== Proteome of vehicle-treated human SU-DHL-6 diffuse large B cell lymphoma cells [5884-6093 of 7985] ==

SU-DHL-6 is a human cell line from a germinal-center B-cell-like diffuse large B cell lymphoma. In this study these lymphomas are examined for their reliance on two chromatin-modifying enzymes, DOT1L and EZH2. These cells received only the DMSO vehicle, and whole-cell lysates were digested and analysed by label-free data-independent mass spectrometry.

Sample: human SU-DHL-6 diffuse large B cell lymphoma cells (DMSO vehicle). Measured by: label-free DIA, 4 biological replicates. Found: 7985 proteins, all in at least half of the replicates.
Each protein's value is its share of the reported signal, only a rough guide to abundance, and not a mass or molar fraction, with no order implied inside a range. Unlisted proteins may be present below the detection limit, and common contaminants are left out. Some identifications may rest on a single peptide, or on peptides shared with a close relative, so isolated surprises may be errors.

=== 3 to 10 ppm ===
- ABCA1 – Phospholipid-transporting ATPase ABCA1
- ADAM15 – Disintegrin and metalloproteinase domain-containing protein 15
- ADAM17 – Disintegrin and metalloproteinase domain-containing protein 17
- AFF4 – AF4/FMR2 family member 4
- AGAP3 – Arf-GAP with GTPase, ANK repeat and PH domain-containing protein 3
- AGTPBP1 – Cytosolic carboxypeptidase 1
- AGTRAP – Type-1 angiotensin II receptor-associated protein
- AKT1S1 – Proline-rich AKT1 substrate 1
- ALKBH8 – tRNA (carboxymethyluridine(34)-5-O)-methyltransferase ALKBH8
- AP4B1 – AP-4 complex subunit beta-1
- AP4S1 – AP-4 complex subunit sigma-1
- ARHGAP19 – Rho GTPase-activating protein 19
- ARHGEF39 – Rho guanine nucleotide exchange factor 39
- ARL5A – ADP-ribosylation factor-like protein 5A
- ATF6 – Cyclic AMP-dependent transcription factor ATF-6 alpha
- ATG4C – Cysteine protease ATG4C
- AUH – Methylglutaconyl-CoA hydratase, mitochondrial
- AVEN – Cell death regulator Aven
- B3GNT2 – N-acetyllactosaminide beta-1,3-N-acetylglucosaminyltransferase 2
- B4GALT7 – Beta-1,4-galactosyltransferase 7
- BLTP3B – Bridge-like lipid transfer protein family member 3B
- BNIP3 – BCL2/adenovirus E1B 19 kDa protein-interacting protein 3
- C19orf47 – Uncharacterized protein C19orf47
- CARMIL2 – Capping protein, Arp2/3 and myosin-I linker protein 2
- CASKIN2 – Caskin-2
- CASTOR2 – Cytosolic arginine sensor for mTORC1 subunit 2
- CCDC88B – Coiled-coil domain-containing protein 88B
- CCDC91 – Coiled-coil domain-containing protein 91
- CCNL2 – Cyclin-L2
- CCRL2 – C-C chemokine receptor-like 2
- CDC42BPA – Serine/threonine-protein kinase MRCK alpha
- CDCA3 – Cell division cycle-associated protein 3
- CDK14 – Cyclin-dependent kinase 14
- CDKN2C – Cyclin-dependent kinase 4 inhibitor C
- CENPP – Centromere protein P
- CEP192 – Centrosomal protein of 192 kDa
- CLCN6 – H(+)/Cl(-) exchange transporter 6
- CNPY4 – Protein canopy homolog 4
- COL2A1 – Collagen alpha-1(II) chain
- COMTD1 – Catechol O-methyltransferase domain-containing protein 1
- COPS7A – COP9 signalosome complex subunit 7a
- COX17 – Cytochrome c oxidase copper chaperone
- CSPP1 – Centrosome and spindle pole-associated protein 1
- DAPK3 – Death-associated protein kinase 3
- DCAF15 – DDB1- and CUL4-associated factor 15
- DDN – Dendrin
- DDX11L8 – Putative ATP-dependent DNA helicase DDX11-like protein 8
- DDX59 – Probable ATP-dependent RNA helicase DDX59
- DENND1C – DENN domain-containing protein 1C
- DENND4C – DENN domain-containing protein 4C
- DGCR2 – Integral membrane protein DGCR2/IDD
- DHRS13 – Dehydrogenase/reductase SDR family member 13
- DOT1L – Histone-lysine N-methyltransferase, H3 lysine-79 specific
- DPP8 – Dipeptidyl peptidase 8
- DTX2 – Probable E3 ubiquitin-protein ligase DTX2
- E2F5 – Transcription factor E2F5
- ECSIT – Evolutionarily conserved signaling intermediate in Toll pathway, mitochondrial
- EFNB1 – Ephrin-B1
- EIF2AK4 – eIF-2-alpha kinase GCN2
- ENTPD4 – Ectonucleoside triphosphate diphosphohydrolase 4
- EXO1 – Exonuclease 1
- EXOG – Nuclease EXOG, mitochondrial
- FARS2 – Phenylalanine--tRNA ligase, mitochondrial
- FBRSL1 – Fibrosin-1-like protein
- FBXL4 – F-box/LRR-repeat protein 4
- FIGNL1 – Fidgetin-like protein 1
- FRA10AC1 – Protein FRA10AC1
- FRYL – Protein furry homolog-like
- FZD2 – Frizzled-2
- GCC1 – GRIP and coiled-coil domain-containing protein 1
- GCH1 – GTP cyclohydrolase 1
- GLCE – D-glucuronyl C5-epimerase
- GNPTAB – N-acetylglucosamine-1-phosphotransferase subunits alpha/beta
- HPS3 – BLOC-2 complex member HPS3
- HSP90AA5P – Putative heat shock protein HSP 90-alpha A5
- HYCC2 – Hyccin 2
- IFT74 – Intraflagellar transport protein 74 homolog
- IGSF3 – Immunoglobulin superfamily member 3
- INPP4A – Inositol polyphosphate-4-phosphatase type I A
- IP6K1 – Inositol hexakisphosphate kinase 1
- IRAK1 – Interleukin-1 receptor-associated kinase 1
- IRF2BPL – Probable E3 ubiquitin-protein ligase IRF2BPL
- ISCA1 – Iron-sulfur cluster assembly 1 homolog, mitochondrial
- ISG20L2 – Interferon-stimulated 20 kDa exonuclease-like 2
- ITFG1 – T-cell immunomodulatory protein
- JUP – Junction plakoglobin
- KAT6A – Histone acetyltransferase KAT6A
- KCTD9 – BTB/POZ domain-containing protein KCTD9
- KDM2B – Lysine-specific demethylase 2B
- KDM5C – Lysine-specific demethylase 5C
- KIRREL2 – Kin of IRRE-like protein 2
- KLF12 – Krueppel-like factor 12
- KLHL7 – Kelch-like protein 7
- KRIT1 – Krev interaction trapped protein 1
- KYAT1 – Kynurenine--oxoglutarate transaminase 1
- LAIR1 – Leukocyte-associated immunoglobulin-like receptor 1
- LENG8 – Leukocyte receptor cluster member 8
- LIN54 – Protein lin-54 homolog
- LONP2 – Lon protease homolog 2, peroxisomal
- LPCAT4 – Lysophospholipid acyltransferase LPCAT4
- LPIN1 – Phosphatidate phosphatase LPIN1
- LRP8 – Low-density lipoprotein receptor-related protein 8
- LRRC14 – Leucine-rich repeat-containing protein 14
- LSM11 – U7 snRNA-associated Sm-like protein LSm11
- LZTR1 – Leucine-zipper-like transcriptional regulator 1
- MAN1A1 – Mannosyl-oligosaccharide 1,2-alpha-mannosidase IA
- MAN1A2 – Mannosyl-oligosaccharide 1,2-alpha-mannosidase IB
- MARCHF7 – E3 ubiquitin-protein ligase MARCHF7
- MBOAT2 – Membrane-bound glycerophospholipid O-acyltransferase 2
- MCEE – Methylmalonyl-CoA epimerase, mitochondrial
- MEA1 – Male-enhanced antigen 1
- MED22 – Mediator of RNA polymerase II transcription subunit 22
- METTL9 – Protein-L-histidine N-pros-methyltransferase
- MITD1 – MIT domain-containing protein 1
- MNT – Max-binding protein MNT
- MRPL42 – Large ribosomal subunit protein mL42
- MT-ND2 – NADH-ubiquinone oxidoreductase chain 2
- MTMR3 – Phosphatidylinositol-3,5-bisphosphate 3-phosphatase MTMR3
- MVP – Major vault protein
- MYC – Myc proto-oncogene protein
- NAXD – ATP-dependent (S)-NAD(P)H-hydrate dehydratase
- NCF2 – Neutrophil cytosol factor 2
- NDUFAF5 – Arginine-hydroxylase NDUFAF5, mitochondrial
- NKIRAS2 – NF-kappa-B inhibitor-interacting Ras-like protein 2
- NLRP1 – NACHT, LRR and PYD domains-containing protein 1
- NME3 – Nucleoside diphosphate kinase 3
- NTAQ1 – Protein N-terminal glutamine amidohydrolase
- NUFIP1 – FMR1-interacting protein NUFIP1
- ORAI1 – Calcium release-activated calcium channel protein 1
- OSGEPL1 – tRNA N6-adenosine threonylcarbamoyltransferase, mitochondrial
- OTUD3 – OTU domain-containing protein 3
- OTUD5 – OTU domain-containing protein 5
- PDE6D – Retinal rod rhodopsin-sensitive cGMP 3',5'-cyclic phosphodiesterase subunit delta
- PEX12 – Peroxisome assembly protein 12
- PGK2 – Phosphoglycerate kinase 2
- PJA1 – E3 ubiquitin-protein ligase Praja-1
- PLCB1 – 1-phosphatidylinositol 4,5-bisphosphate phosphodiesterase beta-1
- PLEKHG4B – Pleckstrin homology domain-containing family G member 4B
- PLEKHM2 – Pleckstrin homology domain-containing family M member 2
- PNPLA2 – Patatin-like phospholipase domain-containing protein 2
- PNPLA8 – Calcium-independent phospholipase A2-gamma
- PPP1R11 – E3 ubiquitin-protein ligase PPP1R11
- PPP1R16B – Protein phosphatase 1 regulatory inhibitor subunit 16B
- PPP1R3D – Protein phosphatase 1 regulatory subunit 3D
- PPTC7 – Protein phosphatase PTC7 homolog
- PRKAB1 – 5'-AMP-activated protein kinase subunit beta-1
- PSD3 – PH and SEC7 domain-containing protein 3
- PTCD2 – Pentatricopeptide repeat-containing protein 2, mitochondrial
- RAB11FIP5 – Rab11 family-interacting protein 5
- RAB5IF – GEL complex subunit OPTI
- RBCK1 – RanBP-type and C3HC4-type zinc finger-containing protein 1
- RC3H1 – Roquin-1
- RGS14 – Regulator of G-protein signaling 14
- RHBDD1 – Rhomboid-related protein 4
- RLIG1 – RNA ligase 1
- RP9 – Retinitis pigmentosa 9 protein
- RSPRY1 – RING finger and SPRY domain-containing protein 1
- RWDD2B – RWD domain-containing protein 2B
- RXRB – Retinoic acid receptor RXR-beta
- SDHD – Succinate dehydrogenase [ubiquinone] cytochrome b small subunit, mitochondrial
- SHQ1 – Protein SHQ1 homolog
- SIK2 – Serine/threonine-protein kinase SIK2
- SKA2 – Spindle and kinetochore-associated protein 2
- SLC25A44 – Solute carrier family 25 member 44
- SLC30A6 – Zinc transporter 6
- SLC35C1 – GDP-fucose transporter 1
- SLC46A1 – Proton-coupled folate transporter
- SMG5 – Nonsense-mediated mRNA decay factor SMG5
- SMURF1 – E3 ubiquitin-protein ligase SMURF1
- SMYD4 – Protein-lysine N-methyltransferase SMYD4
- SNAP47 – Synaptosomal-associated protein 47
- SS18L1 – Calcium-responsive transactivator
- SUV39H1 – Histone-lysine N-methyltransferase SUV39H1
- TAF1 – Transcription initiation factor TFIID subunit 1
- TAF6L – TAF6-like RNA polymerase II p300/CBP-associated factor-associated factor 65 kDa subunit 6L
- TBC1D10C – Carabin
- TDRD3 – Tudor domain-containing protein 3
- TENT2 – Poly(A) RNA polymerase GLD2
- TIMM8B – Mitochondrial import inner membrane translocase subunit Tim8 B
- TMEM106A – Transmembrane protein 106A
- TMEM254 – Transmembrane protein 254
- TMLHE – Trimethyllysine dioxygenase, mitochondrial
- TNFRSF8 – Tumor necrosis factor receptor superfamily member 8
- TNFSF9 – Tumor necrosis factor ligand superfamily member 9
- TNRC6B – Trinucleotide repeat-containing gene 6B protein
- TRMT61B – tRNA (adenine(58)-N(1))-methyltransferase, mitochondrial
- TSKU – Tsukushi
- TSPAN33 – Tetraspanin-33
- UACA – Uveal autoantigen with coiled-coil domains and ankyrin repeats
- UBL3 – Ubiquitin-like protein 3
- UNC119 – Protein unc-119 homolog A
- UNC13B – Protein unc-13 homolog B
- UNG – Uracil-DNA glycosylase
- USP32 – Ubiquitin carboxyl-terminal hydrolase 32
- UXT – Protein UXT
- VCPKMT – Protein N-lysine methyltransferase METTL21D
- WDR73 – Integrator complex assembly factor WDR73
- WDSUB1 – WD repeat, SAM and U-box domain-containing protein 1
- WWOX – WW domain-containing oxidoreductase
- YY2 – Transcription factor YY2
- ZBTB40 – Zinc finger and BTB domain-containing protein 40
- ZBTB8OS – Protein archease
- ZC4H2 – Zinc finger C4H2 domain-containing protein
- ZDHHC2 – Palmitoyltransferase ZDHHC2
- ZFYVE19 – Abscission/NoCut checkpoint regulator
- ZNF444 – Zinc finger protein 444
- ZNF445 – Zinc finger protein 445
- ZNF518A – Zinc finger protein 518A
- ZNF526 – Zinc finger protein 526
- ZNF768 – Zinc finger protein 768